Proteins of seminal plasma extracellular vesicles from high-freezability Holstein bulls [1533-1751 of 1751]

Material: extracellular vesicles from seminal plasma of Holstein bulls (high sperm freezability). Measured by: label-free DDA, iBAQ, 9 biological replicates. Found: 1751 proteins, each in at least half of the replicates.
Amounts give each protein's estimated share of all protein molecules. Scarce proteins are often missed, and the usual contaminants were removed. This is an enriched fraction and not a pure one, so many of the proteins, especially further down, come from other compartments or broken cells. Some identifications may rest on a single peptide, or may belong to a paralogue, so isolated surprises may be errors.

rank,gene,description,share (ppm)
1533,GARS1,Glycine--tRNA ligase,2.2
1534,CC2D1A,Coiled-coil and C2 domain-containing protein 1A,2.2
1535,COBL,Cordon-bleu WH2 repeat protein,2.2
1536,RMC1,Regulator of MON1-CCZ1,2.2
1537,AFDN,Afadin,2.2
1538,XDH,Xanthine dehydrogenase/oxidase,2.1
1539,RIBC2,RIB43A-like with coiled-coils protein 2,2.1
1540,HERC1,HERC1 protein,2.1
1541,LOC782385,Sentrin-specific protease 8,2.1
1542,LCMT1,Leucine carboxyl methyltransferase 1,2.1
1543,PPP2R5A,Serine/threonine-protein phosphatase 2A 56 kDa regulatory subunit,2.1
1544,CNNM3,Metal transporter,2.1
1545,FN1,Fibronectin,2.1
1546,CHID1,Chitinase domain-containing protein 1,2.1
1547,SHC1,SHC-transforming protein 1,2.1
1548,CTH,Cystathionine gamma-lyase,2.1
1549,SH3TC1,SH3 domain and tetratricopeptide repeats 1,2.1
1550,SLC30A3,Probable proton-coupled zinc antiporter SLC30A3,2
1551,SMAD3,Mothers against decapentaplegic homolog,2
1552,TRAPPC4,Trafficking protein particle complex subunit 4,2
1553,DDHD1,Phospholipase DDHD1,2
1554,NUP210L,Nucleoporin 210 like,2
1555,PPID,Peptidyl-prolyl cis-trans isomerase D,2
1556,F8,Coagulation factor VIII,2
1557,COPS7B,COP9 signalosome complex subunit 7b,2
1558,IL27RA,Interleukin-27 receptor subunit alpha,2
1559,L2HGDH,"L-2-hydroxyglutarate dehydrogenase, mitochondrial",1.9
1560,TCAF1,TRPM8 channel-associated factor 1,1.9
1561,LOC767871,LOC767871 protein,1.9
1562,RNPEP,Aminopeptidase B,1.9
1563,PLSCR1,Phospholipid scramblase,1.9
1564,MYO3B,non-specific serine/threonine protein kinase,1.9
1565,LZTFL1,Leucine zipper transcription factor-like protein 1,1.9
1566,SLC7A8,Large neutral amino acids transporter small subunit 2,1.9
1567,KIDINS220,Kinase D-interacting substrate of 220 kDa,1.9
1568,GATD1,Glutamine amidotransferase-like class 1 domain-containing protein 1,1.9
1569,fut13,GDP-fucose protein O-fucosyltransferase 2,1.9
1570,USP8,Ubiquitin carboxyl-terminal hydrolase 8,1.8
1571,FCGR2A,Fc fragment of IgG receptor IIa,1.8
1572,DOCK9,Dedicator of cytokinesis 9,1.8
1573,OPA1,"Dynamin-like GTPase OPA1, mitochondrial",1.8
1574,ARFGEF2,ADP ribosylation factor guanine nucleotide exchange factor 2,1.8
1575,TRAPPC8,Trafficking protein particle complex subunit 8,1.8
1576,GBA2,Non-lysosomal glucosylceramidase,1.8
1577,CALU,Calumenin,1.8
1578,PLIN3,Perilipin,1.8
1579,TBCEL,Tubulin-specific chaperone cofactor E-like protein,1.8
1580,PALD1,Paladin,1.7
1581,PDE10A,Phosphodiesterase,1.7
1582,MET,Hepatocyte growth factor receptor,1.7
1583,GLIPR1L2,GLIPR1 like 2,1.7
1584,DNAI3,Dynein axonemal intermediate chain 3,1.7
1585,ADAMTSL2,ADAMTS like 2,1.7
1586,MDH2,"Malate dehydrogenase, mitochondrial",1.7
1587,ARHGEF39,Rho guanine nucleotide exchange factor 39,1.7
1588,ATP11B,Phospholipid-transporting ATPase,1.7
1589,LMAN1,"Lectin, mannose binding 1",1.7
1590,APMAP,Adipocyte plasma membrane-associated protein,1.7
1591,LOC107132586,Alpha-mannosidase,1.7
1592,LRRC8A,Volume-regulated anion channel subunit LRRC8A,1.6
1593,CFAP45,Cilia- and flagella-associated protein 45,1.6
1594,SPACA9,C11H9ORF9 protein,1.6
1595,NXN,Nucleoredoxin,1.6
1596,VPS33A,Vacuolar protein sorting-associated protein 33A,1.6
1597,METTL9,Protein-L-histidine N-pros-methyltransferase,1.6
1598,ELMO1,Engulfment and cell motility 1,1.6
1599,DGCR2,Integral membrane protein DGCR2/IDD,1.6
1600,TENM3,Teneurin-3,1.5
1601,KIAA0319L,KIAA0319 like,1.5
1602,STXBP5,Syntaxin-binding protein 5,1.5
1603,NAALADL2,N-acetylated alpha-linked acidic dipeptidase like 2,1.5
1604,NLRC4,NLR family CARD domain-containing protein 4,1.5
1605,ERBB2,Receptor protein-tyrosine kinase,1.5
1606,EFHB,EF-hand domain-containing family member B,1.5
1607,GALK2,N-acetylgalactosamine kinase,1.5
1608,MINDY2,Ubiquitin carboxyl-terminal hydrolase MINDY-2,1.5
1609,DSG2,Desmoglein 2,1.4
1610,PRUNE1,Exopolyphosphatase PRUNE1,1.4
1611,RIPOR1,RHO family interacting cell polarization regulator 1,1.4
1612,ACTN4,Alpha-actinin-4,1.4
1613,TPCN1,Voltage-dependent calcium channel protein TPC1,1.4
1614,MYH15,Myosin heavy chain 15,1.4
1615,ALMS1,ALMS1 centrosome and basal body associated protein,1.4
1616,HPSE,Heparanase,1.4
1617,NUDT16,U8 snoRNA-decapping enzyme,1.4
1618,SPTBN1,Spectrin beta chain,1.4
1619,ANKRD13A,Ankyrin repeat domain 13A,1.4
1620,HMCN1,Hemicentin-1,1.4
1621,STK25,Serine/threonine-protein kinase 25,1.4
1622,PTPRS,protein-tyrosine-phosphatase,1.4
1623,ACE3,Angiotensin-converting enzyme,1.4
1624,PPP6C,Serine/threonine-protein phosphatase,1.3
1625,GPA33,Cell surface A33 antigen,1.3
1626,TEKT2,Tektin-2,1.3
1627,DDX1,ATP-dependent RNA helicase DDX1,1.3
1628,LOC515358,Malignant T-cell-amplified sequence,1.3
1629,RSPRY1,RSPRY1 protein,1.3
1630,GARIN3,Golgi associated RAB2B interactor family member 3,1.3
1631,SLC22A17,Solute carrier family 22 member 17,1.2
1632,ZPBP2,Zona pellucida binding protein 2,1.2
1633,PDHX,Pyruvate dehydrogenase protein X component,1.2
1634,CAMK4,Calcium/calmodulin-dependent protein kinase type IV,1.2
1635,ARSG,Arylsulfatase G,1.2
1636,LRRC40,Leucine-rich repeat-containing protein 40,1.2
1637,DNAH8,Dynein axonemal heavy chain 8,1.2
1638,TGFBRAP1,Transforming growth factor-beta receptor-associated protein 1,1.2
1639,COL18A1,COL18A1 protein,1.2
1640,IAH1,Isoamyl acetate-hydrolyzing esterase 1 homolog,1.2
1641,SRGAP3,SLIT-ROBO Rho GTPase activating protein 3,1.2
1642,RHPN2,Rhophilin-2,1.2
1643,PI3,"Peptidase inhibitor 3, skin-derived (SKALP)",1.2
1644,PRKCSH,Glucosidase 2 subunit beta,1.2
1645,PLA2G6,phospholipase A2,1.2
1646,ACOT7,palmitoyl-CoA hydrolase,1.1
1647,DNAH12,Dynein axonemal heavy chain 12,1.1
1648,CCDC180,Coiled-coil domain containing 180,1.1
1649,PREP,Prolyl endopeptidase,1.1
1650,ITGA6,Integrin alpha-6,1.1
1651,EIF3A,Eukaryotic translation initiation factor 3 subunit A,1.1
1652,VWA7,von Willebrand factor A domain-containing protein 7,1.1
1653,SLITRK4,SLIT and NTRK like family member 4,1.1
1654,TEKTIP1,Tektin bundle-interacting protein 1,1.1
1655,TRIM14,Tripartite motif containing 14,1.1
1656,DNAJB13,DnaJ homolog subfamily B member 13,1.1
1657,SPR,Sepiapterin reductase,1
1658,PTPRG,Receptor-type tyrosine-protein phosphatase gamma,1
1659,CSE1L,Exportin-2,1
1660,FHIP1A,FHF complex subunit HOOK interacting protein 1A,1
1661,FREM1,FRAS1-related extracellular matrix protein 1,1
1662,A0A3Q1LPJ9,ADAM metallopeptidase domain 20,1
1663,PLB1,"Phospholipase B1, membrane-associated",1
1664,ARFGEF1,Brefeldin A-inhibited guanine nucleotide-exchange protein 1,0.99
1665,MMEL1,Membrane metalloendopeptidase like 1,0.98
1666,DSP,Desmoplakin,0.92
1667,MBTPS1,Membrane-bound transcription factor site-1 protease,0.9
1668,ITGA3,Integrin alpha-3,0.88
1669,LOC327709,glutathione transferase,0.87
1670,ITGB3,Integrin beta,0.87
1671,JUP,Junction plakoglobin,0.87
1672,BMP1,Metalloendopeptidase,0.84
1673,RABEP1,Rab GTPase-binding effector protein 1,0.83
1674,GDPGP1,GDP-D-glucose phosphorylase 1,0.83
1675,ABCA16,ATP binding cassette subfamily A member 16,0.82
1676,GOLGA4,Golgin A4,0.82
1677,ACSL5,Long-chain-fatty-acid--CoA ligase,0.81
1678,HIBCH,"3-hydroxyisobutyryl-CoA hydrolase, mitochondrial",0.81
1679,PHACTR4,Phosphatase and actin regulator 4,0.8
1680,TMEM87A,TMEM87A protein,0.8
1681,TNFSF13,Tumor necrosis factor ligand superfamily member 13,0.79
1682,SLC16A14,Solute carrier family 16 member 14,0.79
1683,CUL4A,Cullin 4A,0.79
1684,NBEA,Neurobeachin,0.78
1685,PAICS,Phosphoribosylaminoimidazole carboxylase,0.78
1686,HACD3,Very-long-chain (3R)-3-hydroxyacyl-CoA dehydratase 3,0.77
1687,ARHGEF6,Rac/Cdc42 guanine nucleotide exchange factor 6,0.75
1688,DLG2,Discs large MAGUK scaffold protein 2,0.75
1689,FSIP2,Fibrous sheath interacting protein 2,0.74
1690,PLTP,Phospholipid transfer protein,0.74
1691,ZAN,Zonadhesin,0.71
1692,CAB39L,Calcium binding protein 39 like,0.68
1693,SLC6A6,Sodium- and chloride-dependent taurine transporter,0.66
1694,RTCB,RNA-splicing ligase RtcB homolog,0.66
1695,CPNE2,Copine-2,0.66
1696,ANKRD28,Ankyrin repeat domain 28,0.65
1697,CSNK1A1,Casein kinase I isoform alpha,0.65
1698,TOR1A,Torsin,0.62
1699,AP1M1,AP-1 complex subunit mu-1,0.62
1700,SEC31A,Protein transport protein Sec31A,0.6
1701,NUDT12,NAD-capped RNA hydrolase NUDT12,0.6
1702,MPDZ,Multiple PDZ domain protein,0.6
1703,SMARCA1,"SWI/SNF related, matrix associated, actin dependent regulator of chromatin, subfamily a, member 1",0.59
1704,DYNC1H1,Cytoplasmic dynein 1 heavy chain 1,0.55
1705,ACTL7A,Actin-like protein 7A,0.55
1706,DPEP1,Dipeptidase 1,0.55
1707,UNC45A,Protein unc-45 homolog A,0.52
1708,PTPRA,Receptor-type tyrosine-protein phosphatase alpha,0.51
1709,MYO5B,Unconventional myosin-Vb,0.51
1710,RARS1,"Arginine--tRNA ligase, cytoplasmic",0.51
1711,TARS1,"Threonine--tRNA ligase 1, cytoplasmic",0.51
1712,NUP155,Nuclear pore complex protein Nup155,0.49
1713,PDILT,Protein disulfide-isomerase-like protein of the testis,0.47
1714,WDR48,WD repeat-containing protein 48,0.46
1715,FES,Tyrosine-protein kinase,0.44
1716,ATP2B1,Calcium-transporting ATPase,0.44
1717,DNAH7,Dynein axonemal heavy chain 7,0.44
1718,AKAP4,A-kinase anchoring protein 4,0.43
1719,LOC515333,Multidrug resistance-associated protein 4,0.42
1720,DNAH10,Dynein axonemal heavy chain 10,0.42
1721,RALGAPB,Ral GTPase activating protein non-catalytic subunit beta,0.41
1722,PLCD3,Phosphoinositide phospholipase C,0.41
1723,CPOX,"Oxygen-dependent coproporphyrinogen-III oxidase, mitochondrial",0.41
1724,ERAP2,Endoplasmic reticulum aminopeptidase 2,0.4
1725,QARS1,Glutamine--tRNA ligase,0.39
1726,PCSK6,Proprotein convertase subtilisin/kexin type 6,0.39
1727,CCDC80,Coiled-coil domain-containing protein 80,0.38
1728,FLNB,Filamin B,0.35
1729,UQCRC2,"Cytochrome b-c1 complex subunit 2, mitochondrial",0.35
1730,PLEKHO2,Pleckstrin homology domain-containing family O member 2,0.35
1731,NGLY1,Peptide-N(4)-(N-acetyl-beta-glucosaminyl)asparagine amidase,0.32
1732,PRKCD,Protein kinase C delta type,0.31
1733,PI4KA,Phosphatidylinositol 4-kinase alpha,0.3
1734,LRP5,Low-density lipoprotein receptor-related protein 5,0.3
1735,AHNAK,AHNAK nucleoprotein,0.28
1736,OGDH,2-oxoglutarate dehydrogenase complex component E1,0.27
1737,MYH9,Myosin-9,0.26
1738,DNAH3,Dynein axonemal heavy chain 3,0.26
1739,SEC23A/SEC23B,Protein transport protein Sec23A,0.25
1740,C2CD6,C2 calcium dependent domain containing 6,0.25
1741,C2H2orf72,Chromosome 2 C2orf72 homolog,0.24
1742,STK16,Serine/threonine-protein kinase 16,0.22
1743,EPPK1,Epiplakin 1,0.21
1744,DNAH1,Dynein axonemal heavy chain 1,0.2
1745,TLN1,Talin 1,0.19
1746,HUWE1,HECT-type E3 ubiquitin transferase,0.17
1747,MROH1,Maestro heat-like repeat-containing protein family member 1,0.17
1748,PLCD4,"1-phosphatidylinositol 4,5-bisphosphate phosphodiesterase delta-4",0.16
1749,OSBP,Oxysterol-binding protein,0.16
1750,NUP188,Nucleoporin NUP188,0.15
1751,CELSR2,Cadherin EGF LAG seven-pass G-type receptor 2,0.12